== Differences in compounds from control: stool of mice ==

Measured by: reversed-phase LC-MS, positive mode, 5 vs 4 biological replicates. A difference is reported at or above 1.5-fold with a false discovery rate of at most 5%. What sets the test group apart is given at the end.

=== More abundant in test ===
Spermidine: 3.5-fold, 5/5 agree, q=0.008; 6-Hydroxykynurenic acid: 2.6-fold, 5/5 agree, q=0.04; Acetylcholine: 2.3-fold, 5/5 agree, q=0.04; CAR 4:0;DC: 2.3-fold, 5/5 agree, q=0.008; CAR 4:0: 2.1-fold, 5/5 agree, q=0.03.

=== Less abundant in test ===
Cytosine: 5-fold, 5/5 agree, q=0.04; Guanine: 2.6-fold, 5/5 agree, q=0.03; Putrescine: 2.6-fold, 5/5 agree, q=0.04; Creatinine: 2.5-fold, 5/5 agree, q=0.03; Methionine sulfoxide: 2.2-fold, 5/5 agree, q=0.008; 5-Hydroxyisouric acid: 2.2-fold, 5/5 agree, q=0.04; Histidine: 2-fold, 5/5 agree, q=0.03.

The two groups: 11 Gy irradiation vs not irradiated, both after iron dextran infusion. Mice were loaded with iron by intravenous iron dextran infusions and then exposed to 11 Gy of whole-body caesium-137 radiation delivered as two fractions three hours apart. Their stool was compared with that of iron-loaded mice that were not irradiated. This is a very high dose, and it causes severe injury to the gut lining as well as bone marrow failure.

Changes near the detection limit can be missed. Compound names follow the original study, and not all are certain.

Spermidine increases while its precursor putrescine decreases, which points to a shift within polyamine metabolism and not a general rise in polyamines. Nucleobases (cytosine, guanine), creatinine and methionine sulfoxide are among the metabolites that fall.